PCK1 (Phosphoenolpyruvate carboxykinase (ATP) 1), Arabidopsis thaliana

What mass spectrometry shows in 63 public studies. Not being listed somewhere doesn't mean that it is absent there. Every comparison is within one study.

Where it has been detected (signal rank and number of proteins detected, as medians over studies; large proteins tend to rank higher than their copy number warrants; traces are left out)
  cell suspension culture; #32 of 4800 (1 study)
  leaf trichomes; #150 of 940 (1 study)
  leaf epidermis; #350 of 3700 (1 study)
  cultured cells; #350 of 3500 (3 studies, 180 to 590)
  leaf epidermis (Arabidopsis thaliana with Fusarium graminearum); #480 of 3600 (1 study)
  root; #710 of 5700 (6 studies, 240 to 2000)
  seed; #390 of 1400 (3 studies, 260 to 740)
  seedling; #710 of 4000 (17 studies, middle half 220 to 1100)
  whole plant; #1000 of 4600 (5 studies, 370 to 2700)
  dry seed; #910 of 2800 (1 study)
  shoot; #1400 of 4400 (5 studies, 940 to 2300)
  rosette; #1200 of 3100 (4 studies, 800 to 1900)
  leaf; #1200 of 2700 (12 studies, middle half 970 to 1500)
  embryo; #1200 of 1900 (1 study)

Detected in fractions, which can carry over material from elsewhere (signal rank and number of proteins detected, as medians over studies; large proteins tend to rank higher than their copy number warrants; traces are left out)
  cell suspension culture, soluble fraction; #65 of 6000 (1 study)
  cotyledon, soluble fraction; #130 of 1800 (1 study)
  hypocotyl, membranes; #130 of 910 (1 study)
  germinating seed, heat-stable proteome; #110 of 490 (1 study)
  hypocotyl, cytosol; #500 of 2900 (1 study)
  seed, polysomes; #980 of 5300 (1 study)
  cultured cells, clathrin-coated vesicles; #910 of 3400 (1 study)
  seed, monosomes; #1300 of 6300 (1 study)

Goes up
  26 h vs 6 h after imbibition [seeds of Arabidopsis thaliana Col-0]: 4.1-fold (n=3)
  48 h vs 26 h after imbibition [seeds of Arabidopsis thaliana Col-0]: 1.6-fold (n=3)
  imbibed (48 h) vs after-ripened seeds, monosomal fraction [seeds of Arabidopsis thaliana accession Col-0]: 5.1-fold (n=3)
  imbibed (48 h) vs freshly harvested seeds, polysomal fraction [seeds of Arabidopsis thaliana accession Col-0]: 4.4-fold (n=3)
  imbibed (48 h) vs after-ripened seeds, monosomal fraction [seeds of Arabidopsis thaliana accession Cvi-0]: 2-fold (n=3)
  150 mM NaCl for 2 days vs untreated, in Col-0 [seedlings of Arabidopsis thaliana Col-0]: 2.1-fold (n=3)
  rof1 rof2 double mutant vs wild type, both at 22 °C [rof1 rof2 double mutant Arabidopsis thaliana seedlings vs wild-type Arabidopsis thaliana seedlings]: 1.7-fold (n=3)
  proUBQ10::sfGFP-MfnG (OMY-producing) vs wild type [shoots of 14-day-old Arabidopsis thaliana seedlings grown on MS Gelzan plates]: 1.6-fold (n=3)
  nitrogen starvation vs control with nitrogen [Arabidopsis thaliana Col-0 plants]: 2.1-fold (n=4)
  nitrogen starvation vs control with nitrogen, in atg5 knockout [Arabidopsis thaliana plants]: 2.1-fold (n=4)
  nitrogen starvation vs control with nitrogen, in atg7 knockout [Arabidopsis thaliana plants]: 2.1-fold (n=4)
  nitrogen starvation vs control with nitrogen, in atg8 nine-gene mutant [Arabidopsis thaliana plants]: 2.2-fold (n=4)

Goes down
  72 h vs 48 h after imbibition [seeds of Arabidopsis thaliana Col-0]: 2.3-fold (n=3)
  Cvi-0 vs Col-0, imbibed seeds, polysomal fraction [seeds of Arabidopsis thaliana accession Cvi-0 vs seeds of Arabidopsis thaliana accession Col-0]: 3.9-fold (n=3)
  48 h white light vs 0 h (etiolated) [whole seedlings of Arabidopsis thaliana Col-0 grown 3 days in the dark]: 1.6-fold (n=3)
  72 h white light vs 0 h (etiolated) [whole seedlings of Arabidopsis thaliana Col-0 grown 3 days in the dark]: 1.5-fold (n=3)
  96 h white light vs 0 h (etiolated) [whole seedlings of Arabidopsis thaliana Col-0 grown 3 days in the dark]: 2.4-fold (n=3)

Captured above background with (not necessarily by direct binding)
  PNET1-TurboID pull-down vs wild type [streptavidin pull-downs of biotinylated proteins from 4-day-old Arabidopsis thaliana seedlings]: 18-fold (n=2)
  TurboID-YFP-LTI6b pull-down vs no-bait background control, in cesa3je5 [streptavidin pull-downs from 5-day-old Arabidopsis thaliana whole seedlings]: quantified only in je5 LTI6b bait (n=3)

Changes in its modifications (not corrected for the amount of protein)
  S62 phosphorylation (Q9T074): phosphate vs phosphate-starved [Arabidopsis thaliana suspension cell cultures]: 13-fold higher (n=4)
  S62 phosphorylation (Q9T074): phosphite vs phosphate-starved [Arabidopsis thaliana suspension cell cultures]: 38-fold higher (n=3)
  S62 phosphorylation (Q9T074): phosphate vs phosphite [Arabidopsis thaliana suspension cell cultures]: 3.2-fold lower (n=3)
  S62 phosphorylation (Q9T074): tot3-2 mutant vs wild type, both at 28 °C [3-day-old Arabidopsis thaliana seedlings grown at 28 °C in short days]: 2.3-fold higher (n=4)
  T65 phosphorylation (Q9T074): phosphate vs phosphate-starved [Arabidopsis thaliana suspension cell cultures]: 15-fold higher (n=4)
  T65 phosphorylation (Q9T074): phosphite vs phosphate-starved [Arabidopsis thaliana suspension cell cultures]: 36-fold higher (n=3)
  T65 phosphorylation (Q9T074): phosphate vs phosphite [Arabidopsis thaliana suspension cell cultures]: 2.6-fold lower (n=3)
  T66 phosphorylation (Q9T074): phosphate vs phosphate-starved [Arabidopsis thaliana suspension cell cultures]: 11-fold higher (n=4)
  T66 phosphorylation (Q9T074): phosphite vs phosphate-starved [Arabidopsis thaliana suspension cell cultures]: 47-fold higher (n=3)
  T66 phosphorylation (Q9T074): phosphate vs phosphite [Arabidopsis thaliana suspension cell cultures]: 4-fold lower (n=3)